Mus musculus Cyp2a12 (Cytochrome P450 2A12)

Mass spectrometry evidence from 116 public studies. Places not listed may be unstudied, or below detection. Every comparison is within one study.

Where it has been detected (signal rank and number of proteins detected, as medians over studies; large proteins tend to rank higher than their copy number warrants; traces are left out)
liver — rank 320 of 4500 (96 studies, middle half 200 to 450)
hepatocytes — rank 320 of 3900 (5 studies, 91 to 700)
primary hepatocytes — rank 370 of 4900 (2 studies, 280 to 460)
liver-recruited macrophages — rank 1300 of 4600 (1 study)
subcutaneous adipose tissue — rank 2100 of 8700 (1 study)
visceral adipose tissue — rank 3100 of 8700 (1 study)
liver sinusoidal endothelial cells — rank 3700 of 6500 (1 study)

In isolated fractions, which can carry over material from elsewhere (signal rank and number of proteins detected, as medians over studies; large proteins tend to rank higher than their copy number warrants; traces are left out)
primary hepatocytes, insoluble fraction — rank 57 of 2200 (1 study)
blood plasma, extracellular vesicles — rank 60 of 1500 (1 study)
liver, cytoplasm — rank 160 of 6600 (1 study)
liver, extracellular matrix — rank 180 of 2800 (1 study)
liver, nuclear extract — rank 480 of 6500 (1 study)
liver, mitochondria — rank 290 of 1800 (8 studies, middle half 160 to 360)
liver, membranes — rank 490 of 3500 (1 study)
liver, post-nuclear supernatant — rank 630 of 3800 (1 study)
liver, nucleus — rank 590 of 2800 (1 study)

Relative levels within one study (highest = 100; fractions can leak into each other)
liver 100, brain 13, kidney 8
liver 100, brain 8, kidney 8
liver 100

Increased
DEN-induced tumor vs saline-treated liver — mitochondria isolated from liver of adult C3H/HeJ mice — 1.7x (n=8)
DEN-induced tumor vs nontumor tissue of DEN-treated mice — mitochondria isolated from liver of adult C3H/HeJ mice — 2.1x (n=9)
4 weeks vs 1 week of age — liver of C57BL/6J mice — 2.2x (n=10)
cold (5 °C) vs thermoneutral (30 °C), 3 weeks — subcutaneous white adipose tissue of male C57BL/6J mice — 3x (n=5)

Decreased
Apc/Smad4 intestinal cancer cachexia vs wild-type littermates, males — liver of C57BL/6N-background mice — 1.4x (n=2)
liver-specific Lonp1 knockout vs wild type — liver of mice — 1.6x (n=3)
C26 tumour-bearing cachexia vs PBS control, both vehicle-treated — liver of adult male CD2F1 mice — 1.5x (n=4)
long-acting glucagon analogue vs vehicle, chow diet — liver of mice — 4.5x (n=4)

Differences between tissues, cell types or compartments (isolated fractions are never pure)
kidney vs brain — Mus musculus — 1.6x lower (n=2)
kidney vs liver, ZT4 — Mus musculus nuclear extract — 69x lower (n=3)
kidney vs liver, ZT7 — Mus musculus nuclear extract — 110x lower (n=3)
kidney vs liver, ZT10 — Mus musculus nuclear extract — 69x lower (n=3)
lobule layer 8 vs lobule layer 1 — hepatocytes sorted by CD73 and E-cadherin from mouse liver — 2x higher (n=5)
liver vs brain — Mus musculus — 7.9x higher (n=2)
liver vs brain — Mus musculus — 12x higher (n=2)
lung vs liver — Mus musculus membranes — 22x lower (n=3)